## Endogenous peptides in rat prefrontal cortex, grouped by precursor protein

Prefrontal cortex punches from adult male Sprague-Dawley rats given saline or one intravenous dose of cocaine were heat-stabilized to halt protease activity. Peptides were extracted with acidified methanol and identified against a database of neuropeptide precursors and signal-peptide-bearing secreted proteins. Entries are precursor proteins represented by their endogenous peptide fragments, not a full proteome.

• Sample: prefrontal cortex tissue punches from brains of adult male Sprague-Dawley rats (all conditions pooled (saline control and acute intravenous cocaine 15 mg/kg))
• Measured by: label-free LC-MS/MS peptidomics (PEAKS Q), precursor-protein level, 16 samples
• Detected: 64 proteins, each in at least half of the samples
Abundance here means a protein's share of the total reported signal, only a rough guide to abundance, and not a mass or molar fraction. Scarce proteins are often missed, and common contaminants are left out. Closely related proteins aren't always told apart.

1. Cck, Cholecystokinin [50%]
2. Vgf, Neurosecretory protein VGF [13%]
3. Chgb, Secretogranin-1 [5.9%]
4. Ctsd, Cathepsin D [3.9%]
5. Scg2, Secretogranin-2 [3.8%]
6. Pcsk1n, ProSAAS [3.5%]
7. Vip, VIP peptides [2.4%]
8. Pmch, Pro-MCH [2.3%]
9. Penk, Proenkephalin-A [2.3%]
10. Scg5, Neuroendocrine protein 7B2 [2.1%]
11. Ctsb, Cathepsin B [1.9%]
12. Tac1, Protachykinin-1 [1.2%]
13. Scg3, Secretogranin-3 [1.2%]
14. Sst, Somatostatin [1.2%]
15. Chga, Chromogranin-A [1.1%]
16. Npy, Pro-neuropeptide Y [0.55%]
17. Pcsk2, Neuroendocrine convertase 2 [0.45%]
18. Ctsl, Procathepsin L [0.4%]
19. Grp, Gastrin-releasing peptide [0.38%]
20. Hcrt, Hypocretin neuropeptide precursor [0.31%]
21. Ppib, Peptidyl-prolyl cis-trans isomerase B [0.28%]
22. Pdyn, Proenkephalin-B [0.16%]
23. Ptprn2, Receptor-type tyrosine-protein phosphatase N2 [0.11%]
24. B2m, Beta-2-microglobulin [0.11%]
25. Pcsk1, Neuroendocrine convertase 1 [0.11%]
26. Adcyap1, Pituitary adenylate cyclase-activating polypeptide [0.085%]
27. Acp2, Lysosomal acid phosphatase [0.078%]
28. Pnoc, Prepronociceptin [0.075%]
29. Ppt1, Palmitoyl-protein thioesterase 1 [0.058%]
30. Cbln1, Cerebellin-1 [0.058%]
31. Crh, Corticoliberin [0.058%]
32. Gal, Galanin peptides [0.055%]
33. Nlgn2, Neuroligin-2 [0.046%]
34. Dpp7, Dipeptidyl peptidase 2 [0.037%]
35. Ctsh, Pro-cathepsin H [0.033%]
36. Nts, Neurotensin/neuromedin N [0.032%, found in 15 of 16]
37. Ptprn, Receptor-type tyrosine-protein phosphatase-like N [0.031%]
38. Prdx4, Peroxiredoxin-4 [0.03%, found in 12 of 16]
39. Lgmn, Legumain [0.029%]
40. Igfbp5, Insulin-like growth factor-binding protein 5 [0.028%]
41. Rcn2, Reticulocalbin-2 [0.024%, found in 14 of 16]
42. Naga, Alpha-N-acetylgalactosaminidase [0.023%]
43. Nenf, Neudesin [0.022%, found in 11 of 16]
44. Cort, Cortistatin [0.021%, found in 14 of 16]
45. Cpe, Carboxypeptidase E [0.02%]
46. Serpine2, Glia-derived nexin [0.019%, found in 14 of 16]
47. Lamp2, Lysosome-associated membrane glycoprotein 2 [0.017%, found in 15 of 16]
48. Tac3, Tachykinin-3 [0.017%, found in 12 of 16]
49. Nlgn3, Neuroligin-3 [0.017%, found in 15 of 16]
50. Ckmt1, Creatine kinase U-type, mitochondrial [0.015%]
51. Epdr1, Mammalian ependymin-related protein 1 [0.0096%, found in 14 of 16]
52. Cd99l2, CD99 antigen-like protein 2 [0.0095%, found in 15 of 16]
53. App, Amyloid-beta precursor protein [0.0095%, found in 15 of 16]
54. Clu, Clusterin [0.0089%, found in 13 of 16]
55. Ncam1, Neural cell adhesion molecule 1 [0.0059%]
56. Itfg1, T-cell immunomodulatory protein [0.0055%, found in 15 of 16]
57. Nppc, C-type natriuretic peptide [0.0052%, found in 15 of 16]
58. Nucb1, Nucleobindin-1 [0.0049%, found in 15 of 16]
59. Hexa, Beta-hexosaminidase subunit alpha [0.0048%, found in 12 of 16]
60. Mcpt1, Mast cell protease 1 [0.0047%, found in 10 of 16]
61. Lipa, Lysosomal acid lipase/cholesteryl ester hydrolase [0.0027%, found in 15 of 16]
62. Tpp1, Tripeptidyl-peptidase 1 [0.0022%, found in 14 of 16]
63. Fga, Fibrinogen alpha chain [0.0021%, found in 9 of 16]
64. Gsn, Gelsolin [0.0019%, found in 10 of 16]

Cholecystokinin peptides dominate, consistent with CCK being among the most abundant neuropeptides of the cerebral cortex. VIP, somatostatin and neuropeptide Y, markers of cortical interneuron subtypes, are also detected. Pro-MCH and hypocretin fragments likely come from hypothalamic axons projecting to the cortex.